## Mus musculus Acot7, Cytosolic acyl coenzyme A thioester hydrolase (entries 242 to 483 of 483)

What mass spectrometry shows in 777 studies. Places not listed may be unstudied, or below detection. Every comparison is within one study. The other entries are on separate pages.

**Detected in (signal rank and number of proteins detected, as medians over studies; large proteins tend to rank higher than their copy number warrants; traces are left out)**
kidney  rank 1800 of 5900 (14 studies, middle half 1200 to 2600)
E0771 cells  rank 1800 of 6000 (1 study)
alveolar macrophages  rank 1500 of 4000 (1 study)
pulmonary artery smooth muscle cells  rank 1100 of 2200 (1 study)
epididymal white adipose tissue  rank 1700 of 5500 (4 studies, 1600 to 2200)
pre-B cells  rank 1300 of 3000 (2 studies, 1100 to 1500)
lung neutrophils  rank 1500 of 4000 (2 studies, 870 to 2100)
forearm bone  rank 1900 of 6400 (1 study)
trachea  rank 860 of 1300 (1 study)
head  rank 1900 of 5800 (1 study)
cochlea  rank 870 of 1300 (1 study)
primary hepatocytes  rank 1700 of 4900 (2 studies, 1300 to 2100)
colon enterocytes  rank 950 of 1500 (1 study)
blastocyst  rank 1600 of 4400 (3 studies, 1400 to 3000)
intestinal organoids  rank 1800 of 5300 (2 studies, 1600 to 2000)
synovial fluid  rank 1100 of 2000 (1 study)
naive CD4+ T cells  rank 1500 of 3500 (2 studies, 1100 to 1800)
calvaria  rank 1700 of 4600 (1 study)
lens fiber cells  rank 1200 of 2400 (1 study)
GT1-7 cells  rank 1600 of 3700 (1 study)
fetal liver HSPCs  rank 1600 of 3800 (1 study)
saliva  rank 1300 of 2700 (1 study)
embryo  rank 1900 of 5400 (2 studies, 1100 to 2700)
cortical GFP-negative cells  rank 1600 of 3900 (2 studies, 1600 to 1700)
hippocampal graft (Homo sapiens with Mus musculus)  rank 2300 of 7600 (1 study)
liver  rank 1900 of 5200 (70 studies, middle half 1500 to 2300)
pelvis  rank 2000 of 6100 (1 study)
aortic root  rank 1300 of 2400 (1 study)
pancreas  rank 2300 of 7400 (2 studies, 2000 to 2600)
femur  rank 2200 of 6200 (1 study)
cerebrospinal fluid  rank 1200 of 1900 (1 study)
diaphragm  rank 2200 of 6100 (1 study)
KPK cells  rank 1700 of 3700 (1 study)
naive CD8+ T cells  rank 2000 of 4700 (2 studies, 1600 to 2400)
brain endothelial cells  rank 2000 of 4900 (4 studies, 440 to 2300)
adipose tissue  rank 2400 of 6500 (1 study)
sublingual gland  rank 1900 of 3900 (1 study)
spinal cord neural stem cells  rank 2200 of 5400 (1 study)
reticulocytes  rank 1600 of 2700 (1 study)
activated B cells  rank 2700 of 7800 (2 studies, 2100 to 3300)
forepaw  rank 1800 of 3500 (1 study)
cerebral microvessels  rank 1500 of 2300 (1 study)
bone marrow pro/pre-B cells  rank 2000 of 4200 (1 study)
KP-1 cells  rank 1900 of 3600 (1 study)
glomerulus  rank 2100 of 4200 (5 studies, 1500 to 2300)
tendon  rank 1600 of 2300 (1 study)
reprogrammed hepatocytes  rank 2000 of 3800 (1 study)
pancreatic epithelial cells  rank 2400 of 5400 (1 study)
tibialis anterior muscle  rank 1800 of 3000 (1 study)
retinal progenitor cells  rank 2300 of 4700 (1 study)
lens  rank 1800 of 3100 (2 studies, 1800 to 1900)
paw skin  rank 2800 of 6900 (2 studies, 2400 to 3100)
microglia  rank 2600 of 6000 (7 studies, 420 to 3400)
spinal cord stem cell cultures  rank 2300 of 4900 (1 study)
soleus muscle  rank 2300 of 4200 (3 studies, 1200 to 3200)
skeletal muscle  rank 2300 of 4200 (6 studies, 1800 to 2600)
submandibular gland  rank 2200 of 3900 (1 study)
pancreatic islets  rank 2800 of 5900 (3 studies, 1500 to 4000)
quadriceps muscle  rank 2400 of 4200 (2 studies, 1600 to 3200)
gastric epithelial cells  rank 2700 of 4400 (1 study)
spleen B cells  rank 3300 of 5900 (2 studies, 3100 to 3500)
intestinal crypts  rank 2800 of 4100 (1 study)
gastrocnemius muscle  rank 3000 of 4700 (2 studies, 2600 to 3500)
B cells  rank 3800 of 6800 (2 studies, 3700 to 3900)
splenic red pulp macrophages  rank 4000 of 6400 (1 study)
colon epithelium (Mus musculus with Citrobacter rodentium)  rank 4000 of 6300 (1 study)
kidney tubules  rank 4300 of 6600 (1 study)

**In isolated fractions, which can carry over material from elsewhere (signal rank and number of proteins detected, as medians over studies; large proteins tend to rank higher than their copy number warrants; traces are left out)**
C2C12 cells, cytoplasm  rank 30 of 6900 (1 study)
brain and spinal cord, myelin  rank 76 of 4400 (1 study)
hippocampus, cytosol  rank 110 of 7800 (1 study)
cerebral cortex, cytosol  rank 110 of 8200 (1 study)
cortical neuron neurites, neurites  rank 87 of 4500 (1 study)
cortical neurons, membranes  rank 63 of 1900 (1 study)
hippocampus, soluble fraction  rank 76 of 1500 (1 study)
striatum, synaptosomes  rank 190 of 7800 (1 study)
bone marrow, cytoplasm  rank 260 of 7300 (1 study)
cortical neuron soma, soma  rank 240 of 5800 (1 study)
hippocampus, P2 membrane fraction  rank 180 of 2900 (1 study)
bone marrow neutrophils, neutrophil extracellular traps  rank 260 of 4600 (1 study)
inferior colliculus, synaptosome-enriched P2 fraction  rank 260 of 4700 (1 study)
brain, membranes  rank 230 of 3400 (3 studies, 180 to 1000)
cerebral cortex, synaptosomes  rank 340 of 6400 (2 studies, 330 to 340)
bone marrow neutrophils, neutrophil extracellular traps (Mus musculus with SFTS virus)  rank 280 of 4200 (1 study)
brain, myelin  rank 140 of 1000 (1 study)
brain, synaptic vesicles  rank 270 of 3100 (1 study)
spinal cord, insoluble fraction  rank 360 of 3800 (1 study)
hippocampus, synaptosomes  rank 370 of 3900 (6 studies, 230 to 790)
cortical neurons, axons  rank 200 of 1100 (1 study)
embryonic fibroblasts, cytoplasm  rank 300 of 2000 (1 study)
synaptosomes  rank 320 of 2300 (2 studies)
brain, mitochondria  rank 340 of 2400 (3 studies, 300 to 690)
cerebellar neurons, axons  rank 240 of 1100 (1 study)
hippocampus, FACS-sorted mossy fiber synaptosomes  rank 370 of 2400 (1 study)
Neuro-2a cells, soluble fraction  rank 270 of 1300 (1 study)
MH-S cells, extracellular vesicles  rank 510 of 4300 (1 study)
C2C12 cells, nucleus  rank 640 of 5800 (1 study)
heart, mitochondria  rank 360 of 1700 (5 studies, 350 to 480)
cortical cultures, culture medium (Mus musculus with Human alphaherpesvirus 1)  rank 450 of 2600 (1 study)
small intestinal epithelial cells, membranes  rank 740 of 6400 (1 study)
cerebral cortex, synaptoneurosomes  rank 700 of 5500 (2 studies, 680 to 720)
heart left ventricle, soluble fraction  rank 590 of 3800 (1 study)
T-cell blasts, exosomes  rank 560 of 3500 (1 study)
embryonic fibroblasts, membranes  rank 590 of 3700 (1 study)
cortical cultures, culture medium  rank 480 of 2500 (1 study)
brain, extracellular vesicles  rank 350 of 1300 (5 studies, 35 to 560)
brain, synaptoneurosomes  rank 660 of 4300 (1 study)
cerebellum, synaptic membranes  rank 560 of 3000 (1 study)
brain, synaptosomes  rank 430 of 1800 (1 study)
striatum synaptosomes, synaptosomes  rank 520 of 2500 (1 study)
9091 pancreatic cancer cells, culture medium  rank 550 of 2700 (1 study)
mesothelial cells, cytosol  rank 690 of 4200 (1 study)
pancreatic cancer cells, culture medium  rank 570 of 2800 (1 study)
retina, membranes  rank 710 of 4200 (1 study)
cancer-associated fibroblasts, culture medium  rank 650 of 3400 (1 study)
hepatic stellate cells, cytosol  rank 620 of 3100 (1 study)
frontal cortex, synaptosomes  rank 640 of 3000 (1 study)
lung, extracellular vesicles  rank 700 of 3600 (1 study)
small intestinal epithelial cells, cytosol  rank 860 of 4900 (1 study)
iKras PDAC cells, OOPS organic phase  rank 640 of 2600 (1 study)
dermal microvascular endothelial cells, extracellular vesicles  rank 730 of 3300 (1 study)
bone marrow, membranes  rank 1200 of 8500 (1 study)
striatum, synaptic membranes  rank 750 of 2700 (2 studies, 690 to 820)
liver, post-nuclear supernatant  rank 940 of 3800 (1 study)
E0771 LM2 cells, plasma membrane  rank 940 of 3300 (1 study)
retina photoreceptor segments, photoreceptor segments  rank 900 of 3000 (1 study)
mesothelial cells, membranes  rank 1400 of 6000 (1 study)
brain microvessels, microvascular fragments  rank 1700 of 9100 (1 study)
gonadal white adipocytes, culture medium  rank 1500 of 6900 (1 study)
brain endothelial cells, extracellular vesicles  rank 1300 of 4900 (1 study)
lung, nuclear extract  rank 1700 of 7400 (1 study)
liver, cytoplasm  rank 1800 of 6600 (1 study)

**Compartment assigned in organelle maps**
cytosol  RAW264.7 cells

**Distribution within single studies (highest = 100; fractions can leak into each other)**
left ventricle 100, right ventricle 88, right atrium 46, left atrium 38
mesangial cells 100, podocytes 67, glomerular endothelial cells 13
brain 100, liver 18, kidney 15
thymus 100, kidney 61, spleen 19, lung 15
BV-2 cells 100, cultured microglia 47, microglia 13
brain 100, liver 20, kidney 15
brain 100, lung 24, large intestine 20, heart 17, down to skeletal muscle 2
sciatic nerve 100, dorsal root ganglion 95, dorsal spinal cord 93, paw skin 4
fractions of neural stem cells: cytosol 100, whole 50, nucleus 6
posterior presomitic mesoderm 100, anterior presomitic mesoderm 52, somites 48
fractions of 4T1 cells: motile vesicles 100, blebbisomes 70, 2800 g pellet 57, large extracellular vesicles 43, down to small extracellular vesicles 38

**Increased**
LPS + IL-4 stimulation vs naive [primary B cells from mouse lymph nodes, activated in culture]: 5.7x (n=3)
activated vs naive [primary B cells from mouse lymph nodes]: 4.8x (n=3)
LPS and IL-4 (24 h) vs naive [CD19+ B cells sorted from lymph nodes of adult C57BL/6 mice]: 3.5x (n=3)
TLR9 ligand added vs none, in wild-type B cells stimulated with anti-IgM and anti-CD40 [splenic CD23+ B cells from mice, purified and stimulated in vitro]: 1.3x (n=4)
TLR9 ligand added vs none, in Rock1 knockout B cells stimulated with anti-IgM and anti-CD40 [splenic CD23+ B cells from mice, purified and stimulated in vitro]: 1.3x (n=4)
anti-CD40 (40 h) vs naive [B cells purified from lymph nodes of adult C57BL/6 mice]: 2.3x (n=3)
anti-CD40 + IL-4 (40 h) vs naive [B cells purified from lymph nodes of adult C57BL/6 mice]: 3.8x (n=3)
anti-IgM (40 h) vs naive [B cells purified from lymph nodes of adult C57BL/6 mice]: 7x (n=3)
anti-IgM + anti-CD40 (40 h) vs naive [B cells purified from lymph nodes of adult C57BL/6 mice]: 6.8x (n=3); this study has 2 more such comparisons
sorafenib vs DMSO [C2C12 mouse myotubes]: 1.5x (n=3)
Cct8 knockout vs wild type, resting [naive CD4 T cells sorted from lymph nodes of mice]: 3.7x (n=3)
24 h anti-CD3/CD28 activation vs resting, wild type [naive CD4 T cells sorted from lymph nodes of mice]: 2.4x (n=3)
CD3/CD28 stimulation for 48 h vs not stimulated, Foxk1 knockout [CD8+ T cells from wild-type mice]: 3.8x (n=4)
DSS colitis day 80 vs healthy [decellularized extracellular matrix of colon from mice]: 3.5x (n=5)
8 weeks high-fat diet vs 8 weeks regular chow [epididymal visceral white adipose tissue of mice]: 2.3x (n=5)
4 weeks high-fat diet then 4 weeks chow vs 8 weeks regular chow [epididymal visceral white adipose tissue of mice]: 2.8x (n=5)
medium from Atg7 knockout adipocytes vs medium from wild type adipocytes, both on high-fat diet [medium conditioned for 24 h by gonadal white adipose tissue adipocytes from high-fat-diet-fed mice]: 2.3x (n=4)
Ssbp1 knockout vs control [ultrapure mitochondria isolated from hearts of 17-week-old mice]: 1.8x (n=5)
heterozygous Chchd10 mutant knock-in vs wild type [heart tissue of mice]: 1.8x (n=4)
Tfam knockout vs control [Percoll-purified mitochondria from hearts of mice]: 1.7x (n=2)
Mterf4 knockout vs control [Percoll-purified mitochondria from hearts of mice]: 2x (n=4)
Lrpprc knockout vs control [Percoll-purified mitochondria from hearts of mice]: 1.7x (n=3)
Twnk knockout vs control [Percoll-purified mitochondria from hearts of mice]: 1.8x (n=3)
LPS (24 h) vs untreated, in wild type cells [immortalized adult-derived mouse microglial (IMG) cells]: 1.6x (n=3)
LPS (24 h) vs untreated, in Kdm5b knockout cells [immortalized adult-derived mouse microglial (IMG) cells]: 1.5x (n=3)
Pam3CSK4 (100 ng/mL, 6 h) vs untreated [immortalized bone-marrow-derived macrophages from mice]: 1.8x (n=3)
extracellular Kdo2-lipid A (1 ng/mL, 24 h) vs untreated [immortalized bone-marrow-derived macrophages from mice]: 1.7x (n=3)
transfected Kdo2-lipid A (1 ng/mL, 24 h) vs untreated [immortalized bone-marrow-derived macrophages from mice]: 1.6x (n=3)
Pam3CSK4 priming then transfected Kdo2-lipid A vs untreated [immortalized bone-marrow-derived macrophages from mice]: 1.9x (n=3)
Pam3CSK4 priming then transfected lipid IVa vs untreated [immortalized bone-marrow-derived macrophages from mice]: 1.8x (n=3)
Foxn1 overexpression vs GFP control, both in normoxia [cultured mouse keratinocytes co-cultured with dermal fibroblasts]: 2x
Foxn1 overexpression vs GFP control, both in hypoxia [cultured mouse keratinocytes co-cultured with dermal fibroblasts]: 2.5x
IgE, IL-4 and IL-33 vs untreated [cultured primary mouse mast cells]: 1.9x (n=4)
Cmtr1 conditional knockout vs control [FACS-sorted naive CD4 T cells from mouse lymph nodes]: 1.5x (n=3)
24 h activation with anti-CD3/CD28 vs resting, young mice [naive CD4+ T cells purified from spleens of mice]: 3.3x (n=3)
E15.5 vs E14 [neocortex lysate of CD-1 mice]: 1.9x (n=3)
P0 vs E17 [neocortex lysate of CD-1 mice]: 1.9x (n=3)
E17 vs E15.5 [polysome fraction from neocortex of CD-1 mice]: 2.6x (n=3)
activated (CD11a-positive) vs control (CD11a-negative) CD4+ T cells, in wild-type mice [flow-sorted splenic CD4+ T cells from Plasmodium chabaudi-infected mice at day 6 of infection]: 5.9x (n=3)
activated (CD11a-positive) vs control (CD11a-negative) CD4+ T cells, in P2rx7 knockout mice [flow-sorted splenic CD4+ T cells from Plasmodium chabaudi-infected mice at day 6 of infection]: 10x (n=3)
smooth muscle-specific LRP1 knockout vs wild type [superior mesenteric artery of 14-week-old mice]: 2x (n=4)
corneal abrasion (18 h) vs basal, in Pax6+/- mutant mice [tears of adult female mice]: 1.7x (n=5)
corneal abrasion (18 h) vs basal, in Pax6+/- mutant mice [tears of adult male mice]: 2.2x (n=5)

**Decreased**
trametinib plus nintedanib (7 days) vs untreated [secreted proteins in concentrated culture supernatant of mouse 9091 pancreatic cancer cells]: 2.2x (n=3)
Myc knockout vs control [splenic follicular B cells from mice, sorted and activated in culture with anti-IgM and IL-4 for 24 h]: 2.1x (n=3)
rapamycin vs no rapamycin, both with anti-IgM + anti-CD40 + IL-4 [primary B cells from mouse lymph nodes, activated in culture]: 1.9x (n=3)
blastocyst vs full-grown oocyte [blastocysts from C57BL/6J female x PWK/PhJ male mice, cultured in vitro from 8-cell embryos vs full-grown oocytes of C57BL/6J female mice]: 2.1x (n=2)
mTOR inhibitor (2 days) vs normal E4.5 [single pre-implantation mouse embryos]: 1.8x (n=5)
Fa2h knockout vs wild type, at 13 months of age [myelin purified from brains of mice]: 1.5x (n=3)
Zbed6 knockout vs wild type [C2C12 mouse myoblast cells]: 1.5x
wild-type C. rodentium-attached cells (6 dpi) vs uninfected [EpCAM+ colonic epithelial cells sorted from distal colon of C57BL/6 mice]: 1.5x (n=3)
ZNG1 mutant vs wild type, both with Beng50 [cultured mouse cells with mutant ZNG1 vs cultured mouse cells with wild-type ZNG1]: 2x (n=4)
CYLD-deficient vs wild-type, day 3 of reprogramming [mouse embryonic fibroblasts and early iPSC colonies during reprogramming with Yamanaka factors]: 1.5x (n=3)
CYLD-deficient vs wild-type, day 4 of reprogramming [mouse embryonic fibroblasts and early iPSC colonies during reprogramming with Yamanaka factors]: 1.8x (n=3)
Dmxl1 and Dmxl2 double knockout vs control sgRNA [conditioned Opti-MEM medium (secretome) of doxycycline-induced Cas9 mouse embryonic fibroblasts]: 1.8x (n=5)
wild-type Citrobacter rodentium infection vs uninfected [intestinal epithelial cells isolated from the colon of mice]: 1.3x (n=2)
differentiated (Wnt inhibition, IWP-2) vs crypt-like (Wnt stimulation, CHIR99021) [mini-gut organoids grown in Matrigel from mouse Lgr5+ intestinal stem cells]: 1.6x (n=3)
Apc/Smad4 intestinal cancer cachexia vs wild-type littermates, males [liver of C57BL/6N-background mice]: 1.4x (n=2)
hepatocyte-specific Atg7 knockout vs control [cytoplasmic fraction of livers from 3-month-old C57BL/6 mice]: 1.5x
hepatocyte Atg7 knockout with p62 S351A vs control [cytoplasmic fraction of livers from 3-month-old C57BL/6 mice]: 1.9x
hepatocyte Atg7 knockout with p62 T352A vs control [cytoplasmic fraction of livers from 3-month-old C57BL/6 mice]: 1.5x
tirapazamine-resistant subline (kept in 5 µM tirapazamine) vs parental line [mouse MH22a hepatoma cells]: 1.5x (n=3)
4F mini-oocytes (day 21) vs in vivo fully grown oocytes [oocyte-like cells (mini-oocytes) induced in culture from mouse embryonic stem cells vs fully grown oocytes collected from ovaries of mice]: 2.5x (n=3)
8F mini-oocytes (day 21) vs in vivo fully grown oocytes [oocyte-like cells (mini-oocytes) induced in culture from mouse embryonic stem cells vs fully grown oocytes collected from ovaries of mice]: 3.2x (n=3)
human aromatase overexpression (AROM+) vs wild type [testis of 11-month-old male mice]: 1.7x (n=3)

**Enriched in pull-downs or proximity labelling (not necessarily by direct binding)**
Tfam-FLAG vs wild-type anti-FLAG pull-down, high-salt buffer [anti-FLAG pull-downs from crude mitochondria of colon of 13-week-old mice]: quantified only in FLAG high salt (n=4)
AP-2α pull-down vs control IgG [anti-AP-2α pull-downs from embryonic mouse telencephalon (cortex) lysates vs anti-IgG pull-downs from embryonic mouse telencephalon (cortex) lysates]: quantified only in AP-2α pull-down (n=5)
TMEM192-3xHA anti-HA LysoIP vs untagged background, cells without human APOE [anti-HA lysosome immunoprecipitates from mouse Neuro-2a neuroblastoma cells]: 49x (n=3)
TMEM192-3xHA anti-HA LysoIP vs untagged background, cells expressing human APOE3 [anti-HA lysosome immunoprecipitates from mouse Neuro-2a neuroblastoma cells]: 46x (n=3)
TMEM192-3xHA anti-HA LysoIP vs untagged background, cells expressing human APOE4 [anti-HA lysosome immunoprecipitates from mouse Neuro-2a neuroblastoma cells]: 13x (n=3)

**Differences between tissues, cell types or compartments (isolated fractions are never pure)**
MoVes vs small EVs [extracellular vesicles from mouse 4T1 breast cancer cells]: 2.8x higher (n=3)
MoVes vs large EVs [extracellular vesicles from mouse 4T1 breast cancer cells]: 2x higher (n=3)
pericentric heterochromatin vs whole nuclei, brain [Mus musculus brain]: quantified only in brain nuclei (n=3)
brain capillary fraction vs whole brain lysate [Mus musculus]: 8.2x lower (n=4)
isolated brain endothelial cells vs full brain tissue [Mus musculus]: 20x lower (n=4)
cerebellum vs hippocampus, males [Mus musculus synaptic membranes]: 1.5x higher (n=4)
secretory progenitors and deep crypt secretory cells vs stem cells [Mus musculus]: 1.8x higher (n=3)
cTECs vs mTECs [Mus musculus]: 1.4x lower (n=3)
nuclear extract vs cytosolic fraction [fractions of E14 mouse embryonic stem cells]: 8.5x lower (n=2)
RFP-positive vs reporter-negative cells [FACS-sorted cells from mouse embryonic stem cell-derived gastruloids]: 1.7x lower (n=3)
kidney vs brain [Mus musculus]: 6.6x lower (n=2)
kidney vs brain [Mus musculus]: 6.9x lower (n=2)
kidney vs liver, ZT10 [Mus musculus nuclear extract]: 2.6x higher (n=3)
left atrium vs left ventricle [heart tissue of mice]: 2.5x lower (n=3)
liver vs brain [Mus musculus]: 5.6x lower (n=2)
liver vs brain [Mus musculus]: 5.1x lower (n=2)
lung vs kidney [Mus musculus]: 4.5x lower (n=3)
lung vs liver, ZT7 [Mus musculus nuclear extract]: 7.5x higher (n=3)
mesangial cells vs endothelial cells [Mus musculus]: 7.6x higher (n=5)
nucleus vs whole cell input [mouse neural stem cells]: 7.8x lower (n=4)
nucleus vs cytosol [mouse neural stem cells]: 16x lower (n=4)
pDC vs cDC1 [Mus musculus]: 2.3x lower (n=4)
pDC vs cDC2 [Mus musculus]: 3x lower (n=4)
podocytes vs endothelial cells [Mus musculus]: 5x higher (n=5)
posterior PSM vs anterior PSM [Mus musculus]: 1.8x higher (n=3)
right atrium vs right ventricle [heart tissue of mice]: 1.8x lower (n=3)
epithelial cell-enriched fraction vs whole jejunum tissue [Mus musculus]: 2x lower (n=9)
exosomes vs parental cell lysate [Mus musculus T-cell blasts]: 1.6x higher (n=3)
thymus vs spleen [Mus musculus]: 4.7x higher (n=3)